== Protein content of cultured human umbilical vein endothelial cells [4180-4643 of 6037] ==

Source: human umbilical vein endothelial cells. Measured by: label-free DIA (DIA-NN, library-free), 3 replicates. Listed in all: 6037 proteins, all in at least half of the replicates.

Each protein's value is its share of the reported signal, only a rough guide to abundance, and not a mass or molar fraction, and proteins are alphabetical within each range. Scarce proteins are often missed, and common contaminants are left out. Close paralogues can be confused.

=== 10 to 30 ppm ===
Gene	Description
ABHD17B	Alpha/beta hydrolase domain-containing protein 17B
ACADSB	Short/branched chain specific acyl-CoA dehydrogenase, mitochondrial
ACBD5	Acyl-CoA-binding domain-containing protein 5
ACOT1	Acyl-coenzyme A thioesterase 1
ACP5	Tartrate-resistant acid phosphatase type 5
ACSF3	Malonate--CoA ligase ACSF3, mitochondrial
ADH6	Alcohol dehydrogenase 6
ADI1	Acireductone dioxygenase
AFG2B	ATPase family gene 2 protein homolog B
AHR	Aryl hydrocarbon receptor
ALDH1A1/ALDH2	Aldehyde dehydrogenase 1A1
AMOTL1	Angiomotin-like protein 1
ANKLE2	Ankyrin repeat and LEM domain-containing protein 2
ANKRD1	Ankyrin repeat domain-containing protein 1
ARHGAP10	Rho GTPase-activating protein 10
ARHGAP27	Rho GTPase-activating protein 27
ARHGEF10	Rho guanine nucleotide exchange factor 10
ARHGEF17	Rho guanine nucleotide exchange factor 17
ARHGEF18	Rho guanine nucleotide exchange factor 18
ARIH2	E3 ubiquitin-protein ligase ARIH2
ARL15	ADP-ribosylation factor-like protein 15
ARMH3	Armadillo-like helical domain-containing protein 3
ATG101	Autophagy-related protein 101
B3GLCT	Beta-1,3-glucosyltransferase
BAG1	BAG family molecular chaperone regulator 1
BAK1	Bcl-2 homologous antagonist/killer
BCL7C	B-cell CLL/lymphoma 7 protein family member C
BICD2	Protein bicaudal D homolog 2
BLOC1S6	Biogenesis of lysosome-related organelles complex 1 subunit 6
BORCS6	BLOC-1-related complex subunit 6
BRAP	BRCA1-associated protein
BRAT1	Integrator complex assembly factor BRAT1
BTBD10	BTB/POZ domain-containing protein 10
C1GALT1C1	C1GALT1-specific chaperone 1
CACTIN	Splicing factor Cactin
CAPN7	Calpain-7
CARD11	Caspase recruitment domain-containing protein 11
CCDC134	Coiled-coil domain-containing protein 134
CCDC6	Coiled-coil domain-containing protein 6
CCDC86	Coiled-coil domain-containing protein 86
CCDC93	Coiled-coil domain-containing protein 93
CCS	Copper chaperone for superoxide dismutase
CD46	Membrane cofactor protein
CDK6	Cyclin-dependent kinase 6
CDKN2AIP	CDKN2A-interacting protein
CDYL	Chromodomain Y-like protein
CEP192	Centrosomal protein of 192 kDa
CHD1	Chromodomain-helicase-DNA-binding protein 1
CHRAC1	Chromatin accessibility complex protein 1
CLIC6/CLIC4	Chloride intracellular channel protein 6
CLN6	Ceroid-lipofuscinosis neuronal protein 6
CLN8	Protein CLN8
CLNS1A	Methylosome subunit pICln
CNOT11	CCR4-NOT transcription complex subunit 11
CNOT6L/CNOT6	CCR4-NOT transcription complex subunit 6-like
CNOT7	CCR4-NOT transcription complex subunit 7
CNOT9	CCR4-NOT transcription complex subunit 9
COA3	Cytochrome c oxidase assembly factor 3 homolog, mitochondrial
COA7	Cytochrome c oxidase assembly factor 7
COL12A1	Collagen alpha-1(XII) chain
COQ5	2-methoxy-6-polyprenyl-1,4-benzoquinol methylase, mitochondrial
CPS1	Carbamoyl-phosphate synthase [ammonia], mitochondrial
CROCC	Rootletin
CRYBG1	Beta/gamma crystallin domain-containing protein 1
CTIF	CBP80/20-dependent translation initiation factor
CTU1	Cytoplasmic tRNA 2-thiolation protein 1
CXorf38	Uncharacterized protein CXorf38
CYP2S1	Cytochrome P450 2S1
DAPK1	Death-associated protein kinase 1
DAPK3	Death-associated protein kinase 3
DBI	Acyl-CoA-binding protein
DCHS1	Protocadherin-16
DDHD2	Triacylglycerol hydrolase DDHD2
DDX10	Probable ATP-dependent RNA helicase DDX10
DENND11	DENN domain-containing protein 11
DFFA	DNA fragmentation factor subunit alpha
DHCR24	Delta(24)-sterol reductase
DHTKD1	2-oxoadipate dehydrogenase complex component E1
DHX35	Probable ATP-dependent RNA helicase DHX35
DICER1	Endoribonuclease Dicer
DIPK2A	Divergent protein kinase domain 2A
DIS3L2	DIS3-like exonuclease 2
DLG4/DLG1/DLG2	Disks large homolog 4
DYNLT3	Dynein light chain Tctex-type 3
EHMT2	Histone-lysine N-methyltransferase EHMT2
EML4	Echinoderm microtubule-associated protein-like 4
EPS15	Epidermal growth factor receptor substrate 15
EVL	Ena/VASP-like protein
EXTL3	Exostosin-like 3
FADD	FAS-associated death domain protein
FAIM	Fas apoptotic inhibitory molecule 1
FAM210A	Protein FAM210A
FAM8A1	Protein FAM8A1
FBXL20	F-box/LRR-repeat protein 20
FES	Tyrosine-protein kinase Fes/Fps
FLRT2	Leucine-rich repeat transmembrane protein FLRT2
GAN	Gigaxonin
GDAP2	Ganglioside-induced differentiation-associated protein 2
GINM1	Glycoprotein integral membrane protein 1
GLE1	mRNA export factor GLE1
GMDS	GDP-mannose 4,6 dehydratase
GMPR	GMP reductase 1
GOLIM4	Golgi integral membrane protein 4
GOLM1	Golgi membrane protein 1
GPALPP1	GPALPP motifs-containing protein 1
GPATCH11	G patch domain-containing protein 11
GPHN	Gephyrin
GTF2A2	Transcription initiation factor IIA subunit 2
GTF2H1	General transcription factor IIH subunit 1
GTF3C3	General transcription factor 3C polypeptide 3
HACD4	Very-long-chain (3R)-3-hydroxyacyl-CoA dehydratase 4
HDAC6	Protein deacetylase HDAC6
HELZ	Probable helicase with zinc finger domain
HERC2	E3 ubiquitin-protein ligase HERC2
HERC6	Probable E3 ubiquitin-protein ligase HERC6
HMGCS1	Hydroxymethylglutaryl-CoA synthase, cytoplasmic
HPSE	Heparanase
HSD17B7	3-keto-steroid reductase/17-beta-hydroxysteroid dehydrogenase 7
IBA57	Iron-sulfur cluster assembly factor IBA57, mitochondrial
IDI1	Isopentenyl-diphosphate Delta-isomerase 1
INTS10	Integrator complex subunit 10
INTS15	Integrator complex subunit 15
INTS2	Integrator complex subunit 2
INTS4	Integrator complex subunit 4
ITGA11	Integrin alpha-11
KANK2	KN motif and ankyrin repeat domain-containing protein 2
KANK3	KN motif and ankyrin repeat domain-containing protein 3
KAT7	Histone acetyltransferase KAT7
KATNAL1	Katanin p60 ATPase-containing subunit A-like 1
KCMF1	E3 ubiquitin-protein ligase KCMF1
KDM2B	Lysine-specific demethylase 2B
KDR	Vascular endothelial growth factor receptor 2
KIAA0319L	Dyslexia-associated protein KIAA0319-like protein
KIAA2013	Uncharacterized protein KIAA2013
KIF15	Kinesin-like protein KIF15
KIF3A	Kinesin-like protein KIF3A
KIF3B	Kinesin-like protein KIF3B
KLHL5	Kelch-like protein 5
KRI1	Protein KRI1 homolog
LGALS3BP	Galectin-3-binding protein
MAN1A2	Mannosyl-oligosaccharide 1,2-alpha-mannosidase IB
MAP2K6	Dual specificity mitogen-activated protein kinase kinase 6
MAPK12	Mitogen-activated protein kinase 12
MARK2	Serine/threonine-protein kinase MARK2
MAST4	Microtubule-associated serine/threonine-protein kinase 4
MAU2	MAU2 chromatid cohesion factor homolog
MBD1	Methyl-CpG-binding domain protein 1
MED12	Mediator of RNA polymerase II transcription subunit 12
MED19	Mediator of RNA polymerase II transcription subunit 19
MEPCE	7SK snRNA methylphosphate capping enzyme
METTL26	Methyltransferase-like 26
MGME1	Mitochondrial genome maintenance exonuclease 1
MKI67	Proliferation marker protein Ki-67
MLH1	DNA mismatch repair protein Mlh1
MLYCD	Malonyl-CoA decarboxylase, mitochondrial
MMAA	Methylmalonic aciduria type A protein, mitochondrial
MNAT1	CDK-activating kinase assembly factor MAT1
MON1B	Vacuolar fusion protein MON1 homolog B
MORC2	ATPase MORC2
MORC3	MORC family CW-type zinc finger protein 3
MPPE1	Metallophosphoesterase 1
MRPS10	Small ribosomal subunit protein uS10m
MTSS1	Protein MTSS 1
MYL1	Myosin light chain 1/3, skeletal muscle isoform
MYL9	Myosin regulatory light polypeptide 9
NAA35	N-alpha-acetyltransferase 35, NatC auxiliary subunit
NCOA6	Nuclear receptor coactivator 6
NCOR1	Nuclear receptor corepressor 1
NDUFAF3	NADH dehydrogenase [ubiquinone] 1 alpha subcomplex assembly factor 3
NDUFAF7	Protein arginine methyltransferase NDUFAF7, mitochondrial
NEDD4	E3 ubiquitin-protein ligase NEDD4
NEGR1	Neuronal growth regulator 1
NEPRO	Nucleolus and neural progenitor protein
NEU2	Sialidase-2
NEXN	Nexilin
NFIC	Nuclear factor 1 C-type
NFYC	Nuclear transcription factor Y subunit gamma
NGLY1	Peptide-N(4)-(N-acetyl-beta-glucosaminyl)asparagine amidase
NID2	Nidogen-2
NIPBL	Nipped-B-like protein
NOMO2	BOS complex subunit NOMO2
NPRL3	GATOR1 complex protein NPRL3
NRDE2	Nuclear exosome regulator NRDE2
NRF1	Nuclear respiratory factor 1
NT5C	5'(3')-deoxyribonucleotidase, cytosolic type
NT5DC1	5'-nucleotidase domain-containing protein 1
NUMBL	Numb-like protein
NUP42	Nucleoporin NUP42
NVL	Nuclear valosin-containing protein-like
OPTN	Optineurin
ORC2	Origin recognition complex subunit 2
PACSIN3	Protein kinase C and casein kinase substrate in neurons protein 3
PALS1	Protein PALS1
PANK2	Pantothenate kinase 2, mitochondrial
PARS2	Probable proline--tRNA ligase, mitochondrial
PBRM1	Protein polybromo-1
PCF11	Pre-mRNA cleavage complex 2 protein Pcf11
PCM1	Pericentriolar material 1 protein
PCNT	Pericentrin
PDCD1LG2	Programmed cell death 1 ligand 2
PDPK1	3-phosphoinositide-dependent protein kinase 1
PDSS2	All trans-polyprenyl-diphosphate synthase PDSS2
PGGT1B	Geranylgeranyl transferase type-1 subunit beta
PHAX	Phosphorylated adapter RNA export protein
PHF6	PHD finger protein 6
PIK3CA	Phosphatidylinositol 4,5-bisphosphate 3-kinase catalytic subunit alpha isoform
PIP4K2A/PIP4K2B	Phosphatidylinositol 5-phosphate 4-kinase type-2 alpha
PLA2G4C	Cytosolic phospholipase A2 gamma
PLCD1	1-phosphatidylinositol 4,5-bisphosphate phosphodiesterase delta-1
PLVAP	Plasmalemma vesicle-associated protein
PNMA2	Paraneoplastic antigen Ma2
PNPLA8	Calcium-independent phospholipase A2-gamma
POLA1	DNA polymerase alpha catalytic subunit
POLR1G	DNA-directed RNA polymerase I subunit RPA34
POLR3B	DNA-directed RNA polymerase III subunit RPC2
POLR3C	DNA-directed RNA polymerase III subunit RPC3
POLR3E	DNA-directed RNA polymerase III subunit RPC5
POMK	Protein O-mannose kinase
PPP2R1B	Serine/threonine-protein phosphatase 2A 65 kDa regulatory subunit A beta isoform
PRIM2	DNA primase large subunit
PSMG3	Proteasome assembly chaperone 3
PTGR2	Prostaglandin reductase 2
PXK	PX domain-containing protein kinase-like protein
RABEPK	Rab9 effector protein with kelch motifs
RABGAP1L	Rab GTPase-activating protein 1-like
RAD17	Cell cycle checkpoint protein RAD17
RALGAPA2	Ral GTPase-activating protein subunit alpha-2
RBBP6	E3 ubiquitin-protein ligase RBBP6
RCN2	Reticulocalbin-2
RCOR1	REST corepressor 1
RDH13	Retinol dehydrogenase 13
REEP3	Receptor expression-enhancing protein 3
RFT1	Man(5)GlcNAc(2)-PP-dolichol translocation protein RFT1
RGS3	Regulator of G-protein signaling 3
RHOQ	Rho-related GTP-binding protein RhoQ
RIC1	Guanine nucleotide exchange factor subunit RIC1
RIOK2	Serine/threonine-protein kinase RIO2
RNASEH1	Ribonuclease H1
RNASET2	Ribonuclease T2
RNF113A	E3 ubiquitin-protein ligase RNF113A
RPS6KA5/RPS6KA4	Ribosomal protein S6 kinase alpha-5
RTF1	RNA polymerase-associated protein RTF1 homolog
SAFB2	Scaffold attachment factor B2
SCAF11	Protein SCAF11
SDHC	Succinate dehydrogenase cytochrome b560 subunit, mitochondrial
SDR39U1	Epimerase family protein SDR39U1
SIPA1L3	Signal-induced proliferation-associated 1-like protein 3
SIRT5	NAD-dependent protein deacylase sirtuin-5, mitochondrial
SLC25A29	Mitochondrial basic amino acids transporter
SLC25A36/SLC25A33	Solute carrier family 25 member 36
SLC30A1	Proton-coupled zinc antiporter SLC30A1
SLC8B1	Mitochondrial sodium/calcium exchanger protein
SMAD2	Mothers against decapentaplegic homolog 2
SMAD4	Mothers against decapentaplegic homolog 4
SMC4	Structural maintenance of chromosomes protein 4
SNX24	Sorting nexin-24
SRCAP	Helicase SRCAP
SRGAP1	SLIT-ROBO Rho GTPase-activating protein 1
ST3GAL1	CMP-N-acetylneuraminate-beta-galactosamide-alpha-2,3-sialyltransferase 1
STARD3NL	STARD3 N-terminal-like protein
STK38L	Serine/threonine-protein kinase 38-like
STX17	Syntaxin-17
STXBP2	Syntaxin-binding protein 2
SUDS3	Sin3 histone deacetylase corepressor complex component SDS3
SYNE2	Nesprin-2
TAF6	Transcription initiation factor TFIID subunit 6
TAF6L	TAF6-like RNA polymerase II p300/CBP-associated factor-associated factor 65 kDa subunit 6L
TBC1D10B	TBC1 domain family member 10B
TBL1X/TBL1XR1	F-box-like/WD repeat-containing protein TBL1X
TBL1XR1	F-box-like/WD repeat-containing protein TBL1XR1
TBP	TATA-box-binding protein
TCF25	Ribosome quality control complex subunit TCF25
TENM3	Teneurin-3
TERF2	Telomeric repeat-binding factor 2
TERF2IP	Telomeric repeat-binding factor 2-interacting protein 1
THOC7	THO complex subunit 7
TMBIM1	Protein lifeguard 3
TMEM209	Transmembrane protein 209
TMEM222	Transmembrane protein 222
TNFAIP8L1	Tumor necrosis factor alpha-induced protein 8-like protein 1
TNS2	Tensin-2
TP53BP2	Apoptosis-stimulating of p53 protein 2
TPMT	Thiopurine S-methyltransferase
TPST1	Protein-tyrosine sulfotransferase 1
TRAPPC11	Trafficking protein particle complex subunit 11
TRIM27	Zinc finger protein RFP
TRIM32	E3 ubiquitin-protein ligase TRIM32
TRIM5	Tripartite motif-containing protein 5
TRMT61B	tRNA (adenine(58)-N(1))-methyltransferase, mitochondrial
TTC13	Tetratricopeptide repeat protein 13
TTC28	Tetratricopeptide repeat protein 28
TUBGCP3	Gamma-tubulin complex component 3
TXLNA	Alpha-taxilin
TYK2	Non-receptor tyrosine-protein kinase TYK2
UBR2	E3 ubiquitin-protein ligase UBR2
UCKL1	Uridine-cytidine kinase-like 1
UPF3B	Regulator of nonsense transcripts 3B
USP19	Ubiquitin carboxyl-terminal hydrolase 19
USP24	Ubiquitin carboxyl-terminal hydrolase 24
USP28	Ubiquitin carboxyl-terminal hydrolase 28
USP46	Ubiquitin carboxyl-terminal hydrolase 46
VASH1	Tubulinyl-Tyr carboxypeptidase 1
VPS13A	Intermembrane lipid transfer protein VPS13A
WDR7	WD repeat-containing protein 7
WFIKKN2	WAP, Kazal, immunoglobulin, Kunitz and NTR domain-containing protein 2
WIPF1	WAS/WASL-interacting protein family member 1
WNK1	Serine/threonine-protein kinase WNK1
WWP2	NEDD4-like E3 ubiquitin-protein ligase WWP2
XPO4	Exportin-4
XYLT2	Xylosyltransferase 2
YJU2	Splicing factor YJU2
YY1/ZFP42	Transcriptional repressor protein YY1
ZC3H13	Zinc finger CCCH domain-containing protein 13
ZFC3H1	Zinc finger C3H1 domain-containing protein
ZFP36L2	mRNA decay activator protein ZFP36L2
ZFYVE16	Zinc finger FYVE domain-containing protein 16
ZNF706	Zinc finger protein 706
ZNF830	Zinc finger protein 830
ZRANB2	Zinc finger Ran-binding domain-containing protein 2

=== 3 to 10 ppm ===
Gene name	Description
ACAP2	Arf-GAP with coiled-coil, ANK repeat and PH domain-containing protein 2
ADAMTS7	A disintegrin and metalloproteinase with thrombospondin motifs 7
ADPRH	ADP-ribosylhydrolase ARH1
AKAP9	A-kinase anchor protein 9
ALDOC	Fructose-bisphosphate aldolase C
ALKBH3	Alpha-ketoglutarate-dependent dioxygenase alkB homolog 3
ANKHD1	Ankyrin repeat and KH domain-containing protein 1
ANKS1A	Ankyrin repeat and SAM domain-containing protein 1A
AP5M1	AP-5 complex subunit mu-1
APAF1	Apoptotic protease-activating factor 1
ARHGAP5	Rho GTPase-activating protein 5
ARHGEF12	Rho guanine nucleotide exchange factor 12
ARID1A	AT-rich interactive domain-containing protein 1A
ARMC1	Armadillo repeat-containing protein 1
ARSK	Arylsulfatase K
ATE1	Arginyl-tRNA--protein transferase 1
ATP11A	Phospholipid-transporting ATPase IH
ATP6V0D2	V-type proton ATPase subunit d 2
B3GALT6	Beta-1,3-galactosyltransferase 6
BMPR2	Bone morphogenetic protein receptor type-2
BTN3A3	Butyrophilin subfamily 3 member A3
C2CD5	C2 domain-containing protein 5
CALCOCO2	Calcium-binding and coiled-coil domain-containing protein 2
CCDC12	Coiled-coil domain-containing protein 12
CLASRP	CLK4-associating serine/arginine rich protein
CLDN1	Claudin-1
CLYBL	Citramalyl-CoA lyase, mitochondrial
COQ8B	Atypical kinase COQ8B, mitochondrial
CUTC	Copper homeostasis protein cutC homolog
DAGLB	Diacylglycerol lipase-beta
DCAF5	DDB1- and CUL4-associated factor 5
DLC1	Rho GTPase-activating protein 7
EED	Polycomb protein EED
EP400	E1A-binding protein p400
ERI1	3'-5' exoribonuclease 1
EXOC6	Exocyst complex component 6
FAM111B	Serine protease FAM111B
FAM91A1	Protein FAM91A1
FARP1	FERM, ARHGEF and pleckstrin domain-containing protein 1
FBN1	Fibrillin-1
FBXO30	F-box only protein 30
FEZ2	Fasciculation and elongation protein zeta-2
FRMD4B	FERM domain-containing protein 4B
FSD1	Fibronectin type III and SPRY domain-containing protein 1
GALT	Galactose-1-phosphate uridylyltransferase
GASK1B	Golgi-associated kinase 1B
GGA1	ADP-ribosylation factor-binding protein GGA1
GMIP	GEM-interacting protein
GNB1L	Guanine nucleotide-binding protein subunit beta-like protein 1
GPNMB	Transmembrane glycoprotein NMB
GSTCD	Glutathione S-transferase C-terminal domain-containing protein
ICMT	Protein-S-isoprenylcysteine O-methyltransferase
KLHL7	Kelch-like protein 7
L2HGDH	L-2-hydroxyglutarate dehydrogenase, mitochondrial
MAN2A2	Alpha-mannosidase 2x
MAP7D2	MAP7 domain-containing protein 2
MAPRE3	Microtubule-associated protein RP/EB family member 3
MARS2	Methionine--tRNA ligase, mitochondrial
MCUB	Calcium uniporter regulatory subunit MCUb, mitochondrial
MED13	Mediator of RNA polymerase II transcription subunit 13
MET	Hepatocyte growth factor receptor
MFAP1	Microfibrillar-associated protein 1
MPV17L2	Mpv17-like protein 2
MRPL30	Large ribosomal subunit protein uL30m
MTA3	Metastasis-associated protein MTA3
MTERF3	Transcription termination factor 3, mitochondrial
MUL1	Mitochondrial ubiquitin ligase activator of NFKB 1
MVK	Mevalonate kinase
MZT2A	Mitotic-spindle organizing protein 2A
NAT1	Arylamine N-acetyltransferase 1
NDC1	Nucleoporin NDC1
NFIB/NFIA	Nuclear factor 1 B-type
NHSL3	NHS-like protein 3
NISCH	Nischarin
NOM1	Nucleolar MIF4G domain-containing protein 1
NPR2	Atrial natriuretic peptide receptor 2
NSMCE4A	Non-structural maintenance of chromosomes element 4 homolog A
NSUN4	5-cytosine rRNA methyltransferase NSUN4
NT5C3B	7-methylguanosine phosphate-specific 5'-nucleotidase
NUBPL	Iron-sulfur cluster transfer protein NUBPL
ORC4	Origin recognition complex subunit 4
OSBPL6	Oxysterol-binding protein-related protein 6
PARP2	Poly [ADP-ribose] polymerase 2
PDK3	[Pyruvate dehydrogenase (acetyl-transferring)] kinase isozyme 3, mitochondrial
PEX3	Peroxisomal biogenesis factor 3
PHF14	PHD finger protein 14
PHRF1	PHD and RING finger domain-containing protein 1
PIAS4	E3 SUMO-protein ligase PIAS4
PLA2G4A	Cytosolic phospholipase A2
PLEKHA6	Pleckstrin homology domain-containing family A member 6
POF1B	Protein POF1B
POLB	DNA polymerase beta
POLE3	DNA polymerase epsilon subunit 3
POLR3A	DNA-directed RNA polymerase III subunit RPC1
PPHLN1	Periphilin-1
PPP4R3B/PPP4R3A	Serine/threonine-protein phosphatase 4 regulatory subunit 3B
PRPF38A	Pre-mRNA-splicing factor 38A
PRR3	Proline-rich protein 3
PTPRG	Receptor-type tyrosine-protein phosphatase gamma
RAB33B	Ras-related protein Rab-33B
RBM7	RNA-binding protein 7
RBSN	Rabenosyn-5
RPL36A/RPL36AL	Large ribosomal subunit protein eL42
RPS19BP1	Active regulator of SIRT1
RPUSD3	Mitochondrial mRNA pseudouridine synthase RPUSD3
RRP8	Ribosomal RNA-processing protein 8
SAMD4B	Protein Smaug homolog 2
SAMD8	Sphingomyelin synthase-related protein 1
SCAMP4	Secretory carrier-associated membrane protein 4
SDSL	Serine dehydratase-like
SEMA6B	Semaphorin-6B
SLAIN2	SLAIN motif-containing protein 2
SLC25A16	Solute carrier family 25 member 16
SLC27A3	Long-chain fatty acid transport protein 3
SLC66A3	Solute carrier family 66 member 3
SMARCD2	SWI/SNF-related matrix-associated actin-dependent regulator of chromatin subfamily D member 2
SMC5	Structural maintenance of chromosomes protein 5
SMG6	Telomerase-binding protein EST1A
SMURF2	E3 ubiquitin-protein ligase SMURF2
SNIP1	Smad nuclear-interacting protein 1
SPIN1	Spindlin-1
SPTY2D1	Protein SPT2 homolog
STAMBP	STAM-binding protein
STXBP4	Syntaxin-binding protein 4
TBC1D8	TBC1 domain family member 8
TENT4B	Terminal nucleotidyltransferase 4B
THBD	Thrombomodulin
THSD4	Thrombospondin type-1 domain-containing protein 4
TIMP1	Metalloproteinase inhibitor 1
TMPPE	Transmembrane protein with metallophosphoesterase domain
TRAPPC13	Trafficking protein particle complex subunit 13
TRIM11	E3 ubiquitin-protein ligase TRIM11
TRIP4	Activating signal cointegrator 1
TSR3	18S rRNA aminocarboxypropyltransferase
TTC5	Tetratricopeptide repeat protein 5
UBE2F	NEDD8-conjugating enzyme UBE2F
UBR1	E3 ubiquitin-protein ligase UBR1
UFC1	Ubiquitin-fold modifier-conjugating enzyme 1
UNC119B	Protein unc-119 homolog B
UTP25	U3 small nucleolar RNA-associated protein 25 homolog
WWC3	Protein WWC3
WWTR1	WW domain-containing transcription regulator protein 1
ZC3HAV1L	Zinc finger CCCH-type antiviral protein 1-like
ZFAND1	AN1-type zinc finger protein 1
ZFTA	Zinc finger translocation-associated protein